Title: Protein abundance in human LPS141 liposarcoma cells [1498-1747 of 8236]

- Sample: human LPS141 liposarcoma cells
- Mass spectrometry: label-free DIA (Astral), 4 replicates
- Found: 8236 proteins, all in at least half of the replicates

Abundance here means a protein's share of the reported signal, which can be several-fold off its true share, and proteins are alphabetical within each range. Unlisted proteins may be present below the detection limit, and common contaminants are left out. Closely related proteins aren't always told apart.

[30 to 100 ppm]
- AASDHPPT, L-aminoadipate-semialdehyde dehydrogenase-phosphopantetheinyl transferase
- ABCB7, Iron-sulfur clusters transporter ABCB7, mitochondrial
- ABCF2, ATP-binding cassette sub-family F member 2
- ACTR1A, Alpha-centractin
- ADPGK, ADP-dependent glucokinase
- ADSS2, Adenylosuccinate synthetase isozyme 2
- AFG3L2, Mitochondrial inner membrane m-AAA protease component AFG3L2
- AK1, Adenylate kinase isoenzyme 1
- ALCAM, CD166 antigen
- AP3D1, AP-3 complex subunit delta-1
- APOBEC3B/APOBEC3A, DNA dC->dU-editing enzyme APOBEC-3B
- APOL2, Apolipoprotein L2
- ARL3, ADP-ribosylation factor-like protein 3
- ATP2B4, Plasma membrane calcium-transporting ATPase 4
- ATP5IF1, ATPase inhibitor, mitochondrial
- ATP5ME, ATP synthase F(0) complex subunit e, mitochondrial
- ATP6V1C1, V-type proton ATPase subunit C 1
- ATP6V1D, V-type proton ATPase subunit D
- ATP6V1H, V-type proton ATPase subunit H
- ATXN10, Ataxin-10
- BAG3, BAG family molecular chaperone regulator 3
- BCCIP, BRCA2 and CDKN1A-interacting protein
- BLVRA, Biliverdin reductase A
- BRCC3, Lys-63-specific deubiquitinase BRCC36
- CAPG, Macrophage-capping protein
- CAT, Catalase
- CBS, Cystathionine beta-synthase
- CCDC43, Coiled-coil domain-containing protein 43
- CCDC50, Coiled-coil domain-containing protein 50
- CCNK, Cyclin-K
- CD151, CD151 antigen
- CD2BP2, CD2 antigen cytoplasmic tail-binding protein 2
- CDC73, Parafibromin
- CEBPZ, CCAAT/enhancer-binding protein zeta
- CETN2, Centrin-2
- CHLSN, Protein cholesin
- CHMP2A, Charged multivesicular body protein 2a
- CHMP2B, Charged multivesicular body protein 2b
- CHMP3, Charged multivesicular body protein 3
- CIAO1, Probable cytosolic iron-sulfur protein assembly protein CIAO1
- CIAPIN1, Anamorsin
- CISD2, CDGSH iron-sulfur domain-containing protein 2
- CKAP5, Cytoskeleton-associated protein 5
- CLUH, Clustered mitochondria protein homolog
- CPVL, Probable serine carboxypeptidase CPVL
- CRKL, Crk-like protein
- CRYZ, Quinone oxidoreductase
- CSNK1A1, Casein kinase I isoform alpha
- CSRP2, Cysteine and glycine-rich protein 2
- CTNNB1, Catenin beta-1
- CTR9, RNA polymerase-associated protein CTR9 homolog
- CTSZ, Cathepsin Z
- CUL4B, Cullin-4B
- CWF19L1, CWF19-like protein 1
- DDX42, ATP-dependent RNA helicase DDX42
- DERL1, Derlin-1
- DHCR24, Delta(24)-sterol reductase
- DHRS7, Dehydrogenase/reductase SDR family member 7
- DHX35, Probable ATP-dependent RNA helicase DHX35
- DLG1, Disks large homolog 1
- DSG2, Desmoglein-2
- DYNC1LI2, Cytoplasmic dynein 1 light intermediate chain 2
- DYNLL1, Dynein light chain 1, cytoplasmic
- DYNLRB2/DYNLRB1, Dynein light chain roadblock-type 2
- ECE1, Endothelin-converting enzyme 1
- EIF1AX, Eukaryotic translation initiation factor 1A, X-chromosomal
- EIF2B1, Translation initiation factor eIF2B subunit alpha
- EIF2B2, Translation initiation factor eIF2B subunit beta
- ELOVL5, Very long chain fatty acid elongase 5
- ENAH, Protein enabled homolog
- EPS8, Epidermal growth factor receptor kinase substrate 8
- EXOSC10, Exosome complex component 10
- EXOSC4, Exosome complex component RRP41
- EXOSC9, Exosome complex component RRP45
- FAHD1, Oxaloacetate tautomerase FAHD1, mitochondrial
- FAM162A, Protein FAM162A
- FBXO22, F-box only protein 22
- FDXR, NADPH:adrenodoxin oxidoreductase, mitochondrial
- FKBP15, FK506-binding protein 15
- FKBP8, Peptidyl-prolyl cis-trans isomerase FKBP8
- FLII, Protein flightless-1 homolog
- GAPVD1, GTPase-activating protein and VPS9 domain-containing protein 1
- GATD3, Glutamine amidotransferase-like class 1 domain-containing protein 3, mitochondrial
- GBP1, Guanylate-binding protein 1
- GEMIN5, Gem-associated protein 5
- GGCT, Gamma-glutamylcyclotransferase
- GHITM, Growth hormone-inducible transmembrane protein
- GNS, N-acetylglucosamine-6-sulfatase
- GRK2, Beta-adrenergic receptor kinase 1
- GRWD1, Glutamate-rich WD repeat-containing protein 1
- H2BC12L, Histone H2B type F-S
- HDGFL3, Hepatoma-derived growth factor-related protein 3
- HEXIM1, Protein HEXIM1
- HGS, Hepatocyte growth factor-regulated tyrosine kinase substrate
- HMGN5, High mobility group nucleosome-binding domain-containing protein 5
- HNRNPH2, Heterogeneous nuclear ribonucleoprotein H2
- HSD17B11, Estradiol 17-beta-dehydrogenase 11
- HSP90AB4P, Putative heat shock protein HSP 90-beta 4
- IPO9, Importin-9
- IRS2, Insulin receptor substrate 2
- ITGAV, Integrin alpha-V
- LACTB2, Endoribonuclease LACTB2
- LARP1, La-related protein 1
- LPP, Lipoma-preferred partner
- LRRFIP1, Leucine-rich repeat flightless-interacting protein 1
- LRRFIP2, Leucine-rich repeat flightless-interacting protein 2
- LSG1, Large subunit GTPase 1 homolog
- LSM14A, Protein LSM14 homolog A
- LUZP1, Leucine zipper protein 1
- LYPLA2, Acyl-protein thioesterase 2
- LZIC, Protein LZIC
- MCMBP, Mini-chromosome maintenance complex-binding protein
- MFAP1, Microfibrillar-associated protein 1
- MIA2, Melanoma inhibitory activity protein 2
- MIA3, Transport and Golgi organization protein 1 homolog
- MPHOSPH10, U3 small nucleolar ribonucleoprotein protein MPP10
- MRPS28, Small ribosomal subunit protein bS1m
- MYCBP2, E3 ubiquitin-protein ligase MYCBP2
- NAT10, RNA cytidine acetyltransferase
- NDRG1, Protein NDRG1
- NDUFS2, NADH dehydrogenase [ubiquinone] iron-sulfur protein 2, mitochondrial
- NDUFS7, NADH dehydrogenase [ubiquinone] iron-sulfur protein 7, mitochondrial
- NEXN, Nexilin
- NMD3, 60S ribosomal export protein NMD3
- NOC3L, Nucleolar complex protein 3 homolog
- NOSIP, Nitric oxide synthase-interacting protein
- NRBP1, Nuclear receptor-binding protein
- NSUN5, 28S rRNA (cytosine-C(5))-methyltransferase
- NUDCD2, NudC domain-containing protein 2
- NUP133, Nuclear pore complex protein Nup133
- NUP153, Nuclear pore complex protein Nup153
- OCIAD2, OCIA domain-containing protein 2
- OXSR1, Serine/threonine-protein kinase OSR1
- P4HA1, Prolyl 4-hydroxylase subunit alpha-1
- PAPSS1, Bifunctional 3'-phosphoadenosine 5'-phosphosulfate synthase 1
- PAWR, PRKC apoptosis WT1 regulator protein
- PBDC1, Protein PBDC1
- PDP1, [Pyruvate dehydrogenase [acetyl-transferring]]-phosphatase 1, mitochondrial
- PFKL, ATP-dependent 6-phosphofructokinase, liver type
- PGAM5, Serine/threonine-protein phosphatase PGAM5, mitochondrial
- PGLS, 6-phosphogluconolactonase
- PGM2, Phosphopentomutase
- PLCH1, 1-phosphatidylinositol 4,5-bisphosphate phosphodiesterase eta-1
- PLOD3, Multifunctional procollagen lysine hydroxylase and glycosyltransferase LH3
- PLPBP, Pyridoxal phosphate homeostasis protein
- PLRG1, Pleiotropic regulator 1
- PML, Protein PML
- PMM2, Phosphomannomutase 2
- PMPCA, Mitochondrial-processing peptidase subunit alpha
- PMVK, Phosphomevalonate kinase
- PNPT1, Polyribonucleotide nucleotidyltransferase 1, mitochondrial
- POGLUT2, Protein O-glucosyltransferase 2
- POLE3, DNA polymerase epsilon subunit 3
- POLR2A, DNA-directed RNA polymerase II subunit RPB1
- POLR2B, DNA-directed RNA polymerase II subunit RPB2
- POLR2C, DNA-directed RNA polymerase II subunit RPB3
- POLR2L, DNA-directed RNA polymerases I, II, and III subunit RPABC5
- POP1, Ribonucleases P/MRP protein subunit POP1
- PPA2, Inorganic pyrophosphatase 2, mitochondrial
- PPIH, Peptidyl-prolyl cis-trans isomerase H
- PSMG1, Proteasome assembly chaperone 1
- PSMG2, Proteasome assembly chaperone 2
- PTGR1, Prostaglandin reductase 1
- PTRH2, Peptidyl-tRNA hydrolase 2, mitochondrial
- PTTG1IP, Pituitary tumor-transforming gene 1 protein-interacting protein
- PUM3, Pumilio homolog 3
- PYCR1, Pyrroline-5-carboxylate reductase 1, mitochondrial
- PYCR2, Pyrroline-5-carboxylate reductase 2
- RAB32, Ras-related protein Rab-32
- RAB6A, Ras-related protein Rab-6A
- RANBP3, Ran-binding protein 3
- RBM17, Splicing factor 45
- RBM22, Pre-mRNA-splicing factor RBM22
- RER1, Protein RER1
- RNF114, E3 ubiquitin-protein ligase RNF114
- RNMT, mRNA cap guanine-N(7) methyltransferase
- RNPEP, Aminopeptidase B
- RO60, RNA-binding protein RO60
- RPS6KA1, Ribosomal protein S6 kinase alpha-1
- RRP1, Ribosomal RNA processing protein 1 homolog A
- SACM1L, Phosphatidylinositol-3-phosphatase SAC1
- SART3, Spliceosome associated factor 3, U4/U6 recycling protein
- SCAMP3, Secretory carrier-associated membrane protein 3
- SCFD1, Sec1 family domain-containing protein 1
- SDF2, Stromal cell-derived factor 2
- SDF4, 45 kDa calcium-binding protein
- SGTA, Small glutamine-rich tetratricopeptide repeat-containing protein alpha
- SH3GLB1, Endophilin-B1
- SKIC8, Superkiller complex protein 8
- SLC16A3, Monocarboxylate transporter 4
- SLC25A1, Tricarboxylate transport protein, mitochondrial
- SLC30A7, Zinc transporter 7
- SLC35F6, Solute carrier family 35 member F6
- SLTM, SAFB-like transcription modulator
- SMARCB1, SWI/SNF-related matrix-associated actin-dependent regulator of chromatin subfamily B member 1
- SNRPE, Small nuclear ribonucleoprotein E
- SNX1, Sorting nexin-1
- SOAT1, Sterol O-acyltransferase 1
- SOD2, Superoxide dismutase [Mn], mitochondrial
- SPATS2L, SPATS2-like protein
- SRP68, Signal recognition particle subunit SRP68
- STAG2, Cohesin subunit SA-2
- STAU1, Double-stranded RNA-binding protein Staufen homolog 1
- STIM1, Stromal interaction molecule 1
- STK24, Serine/threonine-protein kinase 24
- SUPT5H, Transcription elongation factor SPT5
- SYNJ2BP, Synaptojanin-2-binding protein
- TBL1XR1, F-box-like/WD repeat-containing protein TBL1XR1
- TBL3, Transducin beta-like protein 3
- TCAF1, TRPM8 channel-associated factor 1
- TES, Testin
- TFAM, Transcription factor A, mitochondrial
- THBS1, Thrombospondin-1
- THEM6, Protein THEM6
- THOC3, THO complex subunit 3
- TIGAR, Fructose-2,6-bisphosphatase TIGAR
- TMA16, Translation machinery-associated protein 16
- TMEM33, Transmembrane protein 33
- TMEM87A, Transmembrane protein 87A
- TMEM97, Sigma intracellular receptor 2
- TOP2B, DNA topoisomerase 2-beta
- TRA2A, Transformer-2 protein homolog alpha
- TRMT10C, tRNA methyltransferase 10 homolog C
- TRMT112, Multifunctional methyltransferase subunit TRM112-like protein
- TSNAX, Translin-associated protein X
- TXNDC9, Thioredoxin domain-containing protein 9
- UBA5, Ubiquitin-like modifier-activating enzyme 5
- UBA6, Ubiquitin-like modifier-activating enzyme 6
- UBE2O, (E3-independent) E2 ubiquitin-conjugating enzyme
- UBE2T, Ubiquitin-conjugating enzyme E2 T
- UBLCP1, Ubiquitin-like domain-containing CTD phosphatase 1
- UBQLN1, Ubiquilin-1
- UCHL5, Ubiquitin carboxyl-terminal hydrolase isozyme L5
- UFL1, E3 UFM1-protein ligase 1
- UFM1, Ubiquitin-fold modifier 1
- UGGT1, UDP-glucose:glycoprotein glucosyltransferase 1
- UHRF1, E3 ubiquitin-protein ligase UHRF1
- UPP1, Uridine phosphorylase 1
- UQCRH, Cytochrome b-c1 complex subunit 6, mitochondrial
- UQCRQ, Cytochrome b-c1 complex subunit 8
- USP14, Ubiquitin carboxyl-terminal hydrolase 14
- UTP18, U3 small nucleolar RNA-associated protein 18 homolog
- VPS16, Vacuolar protein sorting-associated protein 16 homolog
- VPS25, Vacuolar protein-sorting-associated protein 25
- WDR18, WD repeat-containing protein 18
- WDR82, WD repeat-containing protein 82
- XPO5, Exportin-5
- XPOT, Exportin-T
- ZRANB2, Zinc finger Ran-binding domain-containing protein 2
- ZYX, Zyxin